== Severe acute respiratory syndrome coronavirus 2 ORF7a protein (7a) [P0DTC7] ==

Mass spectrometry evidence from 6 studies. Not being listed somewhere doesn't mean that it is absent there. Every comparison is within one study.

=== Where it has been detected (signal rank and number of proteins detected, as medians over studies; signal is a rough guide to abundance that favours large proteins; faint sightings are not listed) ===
- A549-ACE2 cells (Homo sapiens with Severe acute respiratory syndrome coronavirus 2)	rank 1200 of 5700 (3 studies, 870 to 1700)
- Caco-2 cells (Homo sapiens with Severe acute respiratory syndrome coronavirus 2)	rank 1300 of 6100 (2 studies, 1200 to 1500)
- bronchial epithelial cells (Homo sapiens with Severe acute respiratory syndrome coronavirus 2)	rank 1700 of 5400 (1 study)
- A549 cells (Homo sapiens with Severe acute respiratory syndrome coronavirus 2)	rank 2600 of 6000 (2 studies, 2200 to 2900)
- AC16 cells (Homo sapiens with Severe acute respiratory syndrome coronavirus 2)	rank 2400 of 4400 (1 study)
- SK-N-SH cells (Homo sapiens with Severe acute respiratory syndrome coronavirus 2)	rank 2600 of 4600 (1 study)
- HK-2 cells (Homo sapiens with Severe acute respiratory syndrome coronavirus 2)	rank 2900 of 4300 (1 study)
- Huh7 cells (Homo sapiens with Severe acute respiratory syndrome coronavirus 2)	rank 3700 of 5900 (2 studies, 2500 to 5000)
- 293T cells (Homo sapiens with Severe acute respiratory syndrome coronavirus 2)	rank 4500 of 7600 (1 study)

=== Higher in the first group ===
- SARS-CoV-2 infection (24 h) vs mock — human 293T cells — 4.6x (n=3)
- SARS-CoV-2 infection (6 h) vs mock — human A549-ACE2 cells — quantified only in SARS-CoV-2 6 h (n=4)
- SARS-CoV-2 infection (24 h) vs mock — human A549-ACE2 cells — quantified only in SARS-CoV-2 24 h (n=4)
- SARS-CoV-2 infection (24 h) vs uninfected — human A549-ACE2 cells — 22x (n=2)
- SARS-CoV-2 infection vs mock, both vehicle-treated — primary normal human bronchial epithelial cells (NHBE) grown in culture — quantified only in SARS-CoV-2 vehicle (n=6)
- SARS-CoV-2 infection (24 h) vs mock — human Caco-2 cells — 3.2x (n=3)
- SARS-CoV-2 infection (24 h) vs mock — human Calu-3 cells — 21x (n=3)
- SARS-CoV-2 infection (24 h) vs mock — human Huh7 cells — 2.7x (n=3)
- SARS-CoV-2 infection (24 h) vs mock — Vero E6 African green monkey kidney cells — 16x (n=3)

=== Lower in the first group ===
- DZNep vs vehicle, SARS-CoV-2 infected — human A549-ACE2 cells — 2x (n=4)

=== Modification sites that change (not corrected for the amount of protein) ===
- K32 ubiquitination (GlyGly-Lys) (P0DTC7): SARS-CoV-2 infection (24 h) vs mock — human A549-ACE2 cells — quantified only in SARS-CoV-2 24 h (n=4)
- K53 ubiquitination (GlyGly-Lys) (P0DTC7): SARS-CoV-2 infection (24 h) vs mock — human A549-ACE2 cells — quantified only in SARS-CoV-2 24 h (n=4)